## Whole-cell proteome of African green monkey COS-7 kidney cells [1-282 of 7912]

COS-7 is a fibroblast-like cell line from African green monkey kidney, made by transforming CV-1 cells with an origin-defective SV40 virus so that they express the SV40 large T antigen. The cells are used as a host for echovirus 18, an enterovirus that can enter cells through the neonatal Fc receptor (FcRn), a heterodimer of a transmembrane heavy chain and β2-microglobulin. Untreated cells grown in DMEM with 10% fetal bovine serum were washed, scraped off, pelleted and lysed whole in hot detergent before digestion and data-independent acquisition mass spectrometry.

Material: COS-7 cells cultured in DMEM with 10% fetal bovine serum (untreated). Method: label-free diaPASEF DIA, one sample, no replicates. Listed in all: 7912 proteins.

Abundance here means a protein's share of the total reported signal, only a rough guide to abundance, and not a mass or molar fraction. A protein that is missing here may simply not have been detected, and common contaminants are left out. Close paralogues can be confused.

Gene or accession	Accession	Description	Share (%)
A0A0D9S9M0	A0A0D9S9M0	Actin, cytoplasmic 1	1.2
TUBA4A	A0A0D9R6X5	Tubulin alpha chain	1.1
H2BC5	A0A0D9R6C1	Histone H2B	0.95
A0A0D9RI14	A0A0D9RI14	Histone H2A/H2B/H3 domain-containing protein	0.89
H2AX	A0A0D9S972	Histone H2A	0.78
VIM	A0A0D9RJU1	Vimentin	0.73
A0A0D9SD09	A0A0D9SD09	Histone H4	0.66
EEF1A2	A0A0D9RV06	Elongation factor 1-alpha	0.62
A0A0D9SB62	A0A0D9SB62	40S ribosomal protein S25	0.52
HSPA8	A0A0D9S441	Heat shock cognate 71 kDa protein	0.5
ENO1	A0A0D9S8Q7	phosphopyruvate hydratase	0.48
EEF2	A0A0D9REP7	Elongation factor 2	0.47
A0A0D9SBD1	A0A0D9SBD1	Pyruvate kinase	0.44
TUBB6	A0A0D9RY49	Tubulin beta chain	0.43
H1-2	A0A0D9SCL7	H1.2 linker histone, cluster member	0.43
EEF1A1	A0A0D9RNJ1	Elongation factor 1-alpha	0.43
TUBB	A0A0D9R7E7	Tubulin beta chain	0.42
HSP90AB1	A0A0D9RJ20	Heat shock protein 90 alpha family class B member 1	0.4
ATP5F1A	A0A0D9RZE8	ATP synthase subunit alpha	0.35
A0A0D9RG87	A0A0D9RG87	10 kDa heat shock protein, mitochondrial	0.34
PLEC	A0A0D9R924	Plectin	0.33
H2AC21	A0A0D9SA92	Histone H2A	0.33
RPS3	A0A0D9QV93	Small ribosomal subunit protein uS3	0.33
A0A0D9SBN8	A0A0D9SBN8	Small ribosomal subunit protein uS4	0.33
YWHAZ	A0A0D9RHV9	14-3-3 domain-containing protein	0.32
A0A0D9SCR9	A0A0D9SCR9	Large ribosomal subunit protein eL31	0.32
PFN1	A0A0D9RKH2	Profilin	0.32
ATP5F1B	A0A0D9QYB1	ATP synthase subunit beta	0.31
A0A0D9S9I8	A0A0D9S9I8	60S ribosomal protein L13	0.31
A0A0D9SEF0	A0A0D9SEF0	Large ribosomal subunit protein uL15/eL18 domain-containing protein	0.31
A0A0D9RI07	A0A0D9RI07	Annexin	0.3
EIF4A1	A0A0D9RGD1	RNA helicase	0.3
RPL14	A0A0D9RWG7	Large ribosomal subunit protein eL14	0.3
A0A0D9RN36	A0A0D9RN36	60S ribosomal protein L29	0.3
PPIA	A0A0D9RT22	Peptidyl-prolyl cis-trans isomerase	0.29
MDH2	A0A0D9RZX0	Malate dehydrogenase, mitochondrial	0.28
FLNA	A0A0D9R370	Filamin A	0.28
RPS8	A0A0D9S7H2	40S ribosomal protein S8	0.28
HSPA5	A0A0D9RMF3	Endoplasmic reticulum chaperone BIP	0.27
A0A0D9RDR4	A0A0D9RDR4	Glyceraldehyde-3-phosphate dehydrogenase	0.26
A0A0D9RL86	A0A0D9RL86	60S ribosomal protein L4	0.26
A0A0D9R464	A0A0D9R464	Large ribosomal subunit protein uL23	0.25
YWHAE	A0A0D9RNM2	14-3-3 protein epsilon	0.25
HSPD1	A0A0D9RG93	60 kDa heat shock protein, mitochondrial	0.25
SLC25A5	A0A0D9S0H6	ADP/ATP translocase	0.25
TUBA1C	A0A0D9R1G2	Tubulin alpha chain	0.25
A0A0D9QY94	A0A0D9QY94	L-lactate dehydrogenase	0.24
HNRNPH1	A0A0D9R7T1	Heterogeneous nuclear ribonucleoprotein H1	0.24
PGAM4	A0A0D9SA58	Phosphoglycerate mutase	0.24
FAU	A0A0D9R5N6	FAU ubiquitin like and ribosomal protein S30 fusion	0.23
MSN	A0A0D9RHQ0	Moesin	0.22
EZR	A0A0D9RJV9	Ezrin	0.22
HNRNPK	A0A0D9R5A7	Heterogeneous nuclear ribonucleoprotein K	0.22
HSP90B1	A0A0D9S294	Endoplasmin	0.22
A0A0D9SAU6	A0A0D9SAU6	Histone H2A	0.21
PRDX1	A0A0D9S7F9	Peroxiredoxin-1	0.21
NCL	A0A0D9R2V4	Nucleolin	0.21
H2AC20	A0A0D9SA89	Histone H2A	0.21
HSPA9	A0A0D9RKY9	Stress-70 protein, mitochondrial	0.2
RPS6	A0A0D9RAL5	40S ribosomal protein S6	0.2
RPS5	A0A0D9S6D9	Small ribosomal subunit protein uS7	0.2
A0A0D9SDH4	A0A0D9SDH4	60S ribosomal protein L6	0.2
RPL30	A0A0D9RIV1	Large ribosomal subunit protein eL30	0.19
LGALS1	A0A0D9R4M2	Galectin	0.18
LMNA	A0A0D9S4Z6	Prelamin-A/C	0.18
HNRNPU	A0A0D9RA32	Heterogeneous nuclear ribonucleoprotein U	0.18
LDHB	A0A0D9R6G5	L-lactate dehydrogenase	0.18
PRDX5	A0A0D9R4D0	Peroxiredoxin-5	0.18
RPL19	A0A0D9S3C9	Ribosomal protein L19	0.18
RPL26	A0A0D9RDI7	Ribosomal protein L26	0.18
EEF1G	A0A0D9R2K9	Elongation factor 1-gamma	0.18
DDX5	A0A0D9QVI6	Probable ATP-dependent RNA helicase DDX5	0.18
A0A0D9QZK8	A0A0D9QZK8	K Homology domain-containing protein	0.17
A0A0D9SAU5	A0A0D9SAU5	IF rod domain-containing protein	0.17
HNRNPA1	A0A0D9QZF1	Heterogeneous nuclear ribonucleoprotein A1	0.17
AHNAK	A0A0D9R2J6	AHNAK nucleoprotein	0.17
RPLP1	A0A0D9RMD1	Large ribosomal subunit protein P1	0.17
A0A0D9SD81	A0A0D9SD81	Heat shock protein family A (Hsp70) member 1B	0.17
BSG	A0A0D9RKP4	Basigin	0.17
TPM1	A0A0D9RIN2	Tropomyosin 1	0.17
A0A0D9SBK0	A0A0D9SBK0	Small ribosomal subunit protein uS5	0.16
HNRNPA2B1	A0A0D9RNX3	Heterogeneous nuclear ribonucleoproteins A2/B1	0.16
DHX9	A0A0D9RJE1	RNA helicase	0.16
A0A0D9RFF7	A0A0D9RFF7	40S ribosomal protein S4	0.16
ALDOA	A0A0D9R1H5	Fructose-bisphosphate aldolase	0.16
DDX39A	A0A0D9R1Z7	RNA helicase	0.16
RPS14	A0A0D9RGJ5	Small ribosomal subunit protein uS11	0.16
ANXA5	A0A0D9QUP4	Annexin	0.15
TRAP1	A0A0D9RC11	Heat shock protein 75 kDa, mitochondrial	0.15
A0A0D9S890	A0A0D9S890	Large ribosomal subunit protein uL5	0.15
RPS23	A0A0D9RQZ1	Small ribosomal subunit protein uS12	0.15
TCP1	A0A0D9RJC0	T-complex protein 1 subunit alpha	0.15
HNRNPD	A0A0D9QWR4	Heterogeneous nuclear ribonucleoprotein D0	0.15
RPL15	A0A0D9RBM0	Ribosomal protein L15	0.15
PTBP1	A0A0D9RJZ5	Polypyrimidine tract-binding protein 1	0.15
ANXA1	A0A0D9R740	Annexin	0.15
A0A0D9S602	A0A0D9S602	Large ribosomal subunit protein eL28	0.15
A0A0D9SC15	A0A0D9SC15	Thioredoxin	0.14
A0A0D9SB97	A0A0D9SB97	60S ribosomal protein L36	0.14
H2AZ2	A0A0D9RT40	Histone H2A	0.14
PHB2	A0A0D9RCP4	Prohibitin	0.14
CCT8	A0A0D9R9Y5	T-complex protein 1 subunit theta	0.14
ACTN4	A0A0D9QVJ0	Actinin alpha 4	0.14
TRIM28	A0A0D9S6E6	Transcription intermediary factor 1-beta	0.14
RPLP0	A0A0D9S4H7	60S acidic ribosomal protein P0	0.14
RAB1B	A0A0D9R716	RAB1B, member RAS oncogene family	0.14
RPS2	A0A0D9RFM7	Small ribosomal subunit protein uS5	0.14
A0A0D9S9U1	A0A0D9S9U1	60S ribosomal protein L7a	0.14
A0A0D9S405	A0A0D9S405	Prohibitin	0.14
HNRNPC	A0A0D9RVK4	Heterogeneous nuclear ribonucleoprotein C	0.14
A0A0D9SDT2	A0A0D9SDT2	ATP synthase peripheral stalk subunit OSCP, mitochondrial	0.14
TAGLN2	A0A0D9S3W2	Transgelin	0.14
RPL23	A0A0D9S3E8	Large ribosomal subunit protein uL14	0.13
SFPQ	A0A0D9S7U2	Splicing factor proline and glutamine rich	0.13
SYNCRIP	A0A0D9RXQ9	Synaptotagmin binding cytoplasmic RNA interacting protein	0.13
A0A0D9SB72	A0A0D9SB72	Large ribosomal subunit protein uL11	0.13
A0A0D9RMB4	A0A0D9RMB4	Large ribosomal subunit protein uL30	0.13
P4HB	A0A0D9S4M6	Protein disulfide-isomerase	0.13
RACK1	A0A0D9R6N8	Small ribosomal subunit protein RACK1	0.13
C1QBP	A0A0D9RK39	Complement component 1 Q subcomponent-binding protein, mitochondrial	0.13
RPS19	A0A0D9S109	Small ribosomal subunit protein eS19	0.13
A0A0D9RRX3	A0A0D9RRX3	60S ribosomal protein L36a-like	0.13
PRDX3	A0A0D9QXJ1	Thioredoxin-dependent peroxide reductase, mitochondrial	0.13
A0A0D9SCH7	A0A0D9SCH7	Large ribosomal subunit protein uL13	0.13
PDIA6	A0A0D9R4K9	Protein disulfide-isomerase A6	0.13
PDIA3	A0A0D9RAM8	Protein disulfide-isomerase	0.13
TPI1	A0A0D9RCV3	Triosephosphate isomerase	0.13
A0A0D9R933	A0A0D9R933	Epiplakin	0.13
RPS13	A0A0D9QXK1	Small ribosomal subunit protein uS15	0.13
HSPB1	A0A0D9RZW6	Heat shock protein family B (small) member 1	0.13
A0A0D9SB94	A0A0D9SB94	High mobility group protein B1	0.13
GSTP1	A0A0D9R8K4	Glutathione S-transferase P	0.13
TUFM	A0A0D9R1W7	Elongation factor Tu	0.12
DHFR	A0A0D9RRI0	Dihydrofolate reductase	0.12
A0A0D9S3W7	A0A0D9S3W7	Large ribosomal subunit protein uL6 N-terminal domain-containing protein	0.12
RPLP2	A0A0D9RDT9	Large ribosomal subunit protein P2	0.12
A0A0D9SAF6	A0A0D9SAF6	ADF-H domain-containing protein	0.12
A0A0D9RUA5	A0A0D9RUA5	L-lactate dehydrogenase	0.12
UBA52	A0A0D9QZ56	Ubiquitin-ribosomal protein eL40 fusion protein	0.12
PCBP1	A0A0D9SDL0	Poly(rC) binding protein 1	0.12
CCT2	A0A0D9QW25	T-complex protein 1 subunit beta	0.12
RPL27A	A0A0D9QWP9	Large ribosomal subunit protein uL15	0.12
A0A0D9SAE0	A0A0D9SAE0	ATP synthase F(0) complex subunit f, mitochondrial	0.12
A0A0D9S3L6	A0A0D9S3L6	ATP synthase F(0) complex subunit g, mitochondrial	0.12
CS	A0A0D9QYR5	Citrate synthase	0.12
A0A0D9SE02	A0A0D9SE02	Thymosin beta	0.11
PLP2	A0A0D9RKB9	Proteolipid protein 2	0.11
RSL1D1	A0A0D9R7C2	Ribosomal L1 domain-containing protein 1	0.11
ILF3	A0A0D9R3S5	Interleukin enhancer binding factor 3	0.11
FN1	A0A0D9R9X4	Fibronectin	0.11
CLTC	A0A0D9R0N5	Clathrin heavy chain	0.11
ATP5F1D	A0A0D9RIK3	ATP synthase F(1) complex subunit delta, mitochondrial	0.11
COII	Q1AL72	Cytochrome c oxidase subunit 2	0.11
SNRNP70	A0A0D9S347	U1 small nuclear ribonucleoprotein 70 kDa	0.11
CALR	A0A0D9R2H5	Calreticulin	0.11
PRDX6	A0A0D9RH37	Peroxiredoxin-6	0.11
RPS16	A0A0D9QV09	Small ribosomal subunit protein uS9	0.11
KPNB1	A0A0D9S3K2	Importin subunit beta-1	0.11
MACROH2A2	A0A0D9R7A8	Core histone macro-H2A	0.11
A0A0D9SBL0	A0A0D9SBL0	60S ribosomal protein L6	0.11
A0A0D9SAC9	A0A0D9SAC9	Small ribosomal subunit protein eS28	0.11
A0A0D9SDV2	A0A0D9SDV2	Large ribosomal subunit protein uL30	0.11
CCT7	A0A0D9RS82	T-complex protein 1 subunit eta	0.11
A0A0D9SC26	A0A0D9SC26	Large ribosomal subunit protein uL22	0.11
A0A0D9R1U5	A0A0D9R1U5	Prohibitin	0.11
ATP5F1C	A0A0D9RLW4	ATP synthase subunit gamma	0.11
KRT7	A0A0D9R0H0	Keratin, type II cytoskeletal 7	0.1
RPS4Y1	A0A0D9S0E5	40S ribosomal protein S4	0.1
CCT4	A0A0D9RQ73	T-complex protein 1 subunit delta	0.1
RPS12	A0A0D9RVW4	40S ribosomal protein S12	0.1
NAP1L1	A0A0D9QVJ9	Nucleosome assembly protein 1 like 1	0.1
A0A0D9SDY5	A0A0D9SDY5	Large ribosomal subunit protein eL22	0.1
TMEM109	A0A0D9R1R2	Transmembrane protein 109	0.099
RPS3A	A0A0D9S1G6	Small ribosomal subunit protein eS1	0.098
VDAC2	A0A0D9R9R9	Non-selective voltage-gated ion channel VDAC2	0.098
CCT3	A0A0D9S4W9	T-complex protein 1 subunit gamma	0.097
YWHAG	A0A0D9RZW1	Tyrosine 3-monooxygenase/tryptophan 5-monooxygenase activation protein gamma	0.097
PPP2R1A	A0A0D9S5A4	Protein phosphatase 2 scaffold subunit Aalpha	0.096
A0A0D9RS65	A0A0D9RS65	Keratin, type II cytoskeletal 8	0.096
A0A0D9RVT5	A0A0D9RVT5	DNA repair nuclease/redox regulator APEX1	0.096
YWHAB	A0A0D9RP06	Tyrosine 3-monooxygenase/tryptophan 5-monooxygenase activation protein beta	0.095
RAN	A0A0D9S5I4	GTP-binding nuclear protein Ran	0.095
RPS24	A0A0D9RAB6	40S ribosomal protein S24	0.095
ARPC4	A0A0D9RDV7	Actin-related protein 2/3 complex subunit 4	0.095
PABPC1	A0A0D9RHW7	Polyadenylate-binding protein	0.094
BASP1	A0A0D9SCB4	Brain abundant membrane attached signal protein 1	0.093
A0A0D9SA63	A0A0D9SA63	Large ribosomal subunit protein uL29	0.093
MACROH2A1	A0A0D9RLR1	Core histone macro-H2A	0.093
CAP1	A0A0D9S7N5	Adenylyl cyclase-associated protein	0.093
HSPA4	A0A0D9RMI8	Heat shock 70 kDa protein 4	0.092
A0A0D9RNN8	A0A0D9RNN8	Uncharacterized protein	0.091
ARL6IP1	A0A0D9R6H5	Small ribosomal subunit protein uS8	0.091
SERBP1	A0A0D9S713	SERPINE1 mRNA binding protein 1	0.091
CCT6A	A0A0D9RUB7	Chaperonin containing TCP1 subunit 6A	0.091
LRRC59	A0A0D9QZD3	Leucine-rich repeat-containing protein 59	0.091
A0A0D9SDL6	A0A0D9SDL6	Small ribosomal subunit protein eS17	0.09
A0A0D9S3H8	A0A0D9S3H8	Heterogeneous nuclear ribonucleoprotein A/B	0.09
A0A0D9R5V2	A0A0D9R5V2	Nucleolar RNA helicase 2	0.09
B2M	A0A0D9RB74	Beta-2-microglobulin	0.089
A0A0D9R1R4	A0A0D9R1R4	Large ribosomal subunit protein eL24	0.089
TPM3	A0A0D9S5H6	Tropomyosin 3	0.089
WDR1	A0A0D9RUT7	WD repeat-containing protein 1	0.089
A0A0D9SA62	A0A0D9SA62	Peptidyl-prolyl cis-trans isomerase	0.089
RPL8	A0A0D9R787	Large ribosomal subunit protein uL2	0.088
PARP1	A0A0D9RUY0	NAD(+) ADP-ribosyltransferase	0.088
VCP	A0A0D9RD03	Transitional endoplasmic reticulum ATPase	0.088
CLIC1	A0A0D9R8K1	Chloride intracellular channel protein	0.088
CDC42	A0A0D9S8A9	Cell division control protein 42 homolog	0.087
HNRNPM	A0A0D9R6L1	Heterogeneous nuclear ribonucleoprotein M	0.087
PGK1	A0A0D9REC9	Phosphoglycerate kinase	0.085
STAT1	A0A0D9RIE1	Signal transducer and activator of transcription	0.085
NPM1	A0A0D9RBD8	Nucleophosmin	0.085
EIF3A	A0A0D9QXL4	Eukaryotic translation initiation factor 3 subunit A	0.085
MCM5	A0A0D9R758	DNA replication licensing factor MCM5	0.085
SND1	A0A0D9RCS8	Staphylococcal nuclease domain-containing protein	0.085
API5	A0A0D9QZL8	Apoptosis inhibitor 5	0.084
RBBP7	A0A0D9RQM6	RB binding protein 7, chromatin remodeling factor	0.084
SRSF1	A0A0D9R014	Serine/arginine-rich splicing factor 1	0.084
PPP1CA	A0A0D9R869	Serine/threonine-protein phosphatase	0.083
U2AF2	A0A0D9S618	Splicing factor U2AF subunit	0.082
A0A0D9S5R0	A0A0D9S5R0	Protein S100-A10	0.082
FASN	A0A0D9S4U3	Fatty acid synthase	0.082
RPL10L	A0A0D9SDH3	Ribosomal protein L10 like	0.081
A0A0D9SAV7	A0A0D9SAV7	Uncharacterized protein	0.081
A0A0D9SBL4	A0A0D9SBL4	Small ribosomal subunit protein eS10	0.081
RAB7A	A0A0D9R8E8	Ras-related protein Rab-7a	0.081
ESYT1	A0A0D9QYV7	Extended synaptotagmin-1	0.08
RPS7	A0A0D9R3P2	40S ribosomal protein S7	0.08
A0A0D9RDZ6	A0A0D9RDZ6	Keratin, type II cytoskeletal 8	0.08
NUDC	A0A0D9S835	Nuclear migration protein nudC	0.08
A0A0D9SB06	A0A0D9SB06	60S ribosomal protein L7a	0.08
A0A0D9S913	A0A0D9S913	40S ribosomal protein S27	0.08
GOT2	A0A0D9QXD3	Aspartate aminotransferase	0.079
H2BC17	A0A0D9SCJ7	Histone H2B	0.079
HSD17B10	A0A0D9RJE2	3-hydroxyacyl-CoA dehydrogenase type-2	0.079
RPL10A	A0A0D9RC78	Ribosomal protein	0.078
STIP1	A0A0D9R3L1	Stress-induced-phosphoprotein 1	0.078
RAP1A	A0A0D9S6F7	small monomeric GTPase	0.078
RPL18A	A0A0D9QZI9	60S ribosomal protein L18a	0.078
CTSD	A0A0D9RBZ8	Cathepsin D	0.077
ATP1A1	A0A0D9S647	Sodium/potassium-transporting ATPase subunit alpha	0.077
A0A0D9SD74	A0A0D9SD74	Large ribosomal subunit protein uL11	0.077
CBR1	A0A0D9R8K5	Carbonyl reductase (NADPH)	0.077
AKR1B1	A0A0D9RAH5	aldose reductase	0.076
A0A0D9QXF7	A0A0D9QXF7	Proteasome subunit alpha type	0.075
UBA1	A0A0D9RMJ4	Ubiquitin-like modifier-activating enzyme 1	0.075
PSAP	A0A0D9R7Z3	Prosaposin	0.075
A0A0D9SE44	A0A0D9SE44	40S ribosomal protein S26	0.075
IQGAP1	A0A0D9RWS9	Ras GTPase-activating-like protein IQGAP1	0.075
A0A0D9RPB8	A0A0D9RPB8	Calpastatin	0.074
TLN1	A0A0D9RDS4	Talin 1	0.074
XRCC6	A0A0D9R0F3	X-ray repair cross-complementing protein 6	0.074
ATP1B1	A0A0D9RF94	Sodium/potassium-transporting ATPase subunit beta	0.073
LAMP2	A0A0D9S0F9	Lysosome-associated membrane glycoprotein 2	0.073
A0A0D9S4E1	A0A0D9S4E1	Phosphatidylethanolamine-binding protein 1	0.072
MRPL12	A0A0D9S4L5	Large ribosomal subunit protein bL12m	0.072
PRPF19	A0A0D9R1Q7	Pre-mRNA-processing factor 19	0.072
LMNB1	A0A0D9RPS0	Lamin-B1	0.072
FKBP10	A0A0D9S2C3	peptidylprolyl isomerase	0.072
A0A0D9RKX5	A0A0D9RKX5	SET nuclear proto-oncogene	0.072
UBE2NL	A0A0D9SA23	E2 ubiquitin-conjugating enzyme	0.072
RPS29	A0A0D9RRX9	Small ribosomal subunit protein uS14	0.071
ACLY	A0A0D9S2A5	ATP-citrate synthase	0.071
A0A0D9RFQ0	A0A0D9RFQ0	Keratin, type II cytoskeletal 8	0.071
RAB10	A0A0D9R8L7	small monomeric GTPase	0.07
STMN1	A0A0D9S860	Stathmin	0.07
PHGDH	A0A0D9S621	D-3-phosphoglycerate dehydrogenase	0.07
FBL	A0A0D9QUW2	Fibrillarin	0.07
A0A0D9SE18	A0A0D9SE18	Large ribosomal subunit protein uL3	0.07
FLNB	A0A0D9RIF8	Filamin B	0.07
A0A0D9RKP7	A0A0D9RKP7	Leucine-rich PPR motif-containing protein, mitochondrial	0.069
EIF4G1	A0A0D9RMM1	Eukaryotic translation initiation factor 4 gamma 1	0.069
SNRPG	A0A0D9RRK9	Small nuclear ribonucleoprotein G	0.069
RPL35A	A0A0D9R7V8	Large ribosomal subunit protein eL33	0.068
MAP1B	A0A0D9RSX6	Microtubule associated protein 1B	0.068
TAF15	A0A0D9R1Q0	TATA-box binding protein associated factor 15	0.068
A0A0D9SCP7	A0A0D9SCP7	IF rod domain-containing protein	0.068
TOP2A	A0A0D9S316	DNA topoisomerase 2	0.068
SRSF7	A0A0D9RIM7	Serine/arginine-rich splicing factor 7	0.068
EIF5A	A0A0D9RHD1	Translation elongation factor IF5A C-terminal domain-containing protein	0.067
ACTN1	A0A0D9RKZ5	Actinin alpha 1	0.067
COX4I1	A0A0D9S208	Cytochrome c oxidase subunit 4	0.067

The most abundant proteins are those expected of a dividing cultured line: cytoplasmic actin, tubulins, vimentin, plectin and filamin A, together with core and linker histones, elongation factors, ribosomal proteins, chaperones and glycolytic enzymes such as enolase, pyruvate kinase and GAPDH. High vimentin fits the mesenchymal, fibroblast-like character of the line.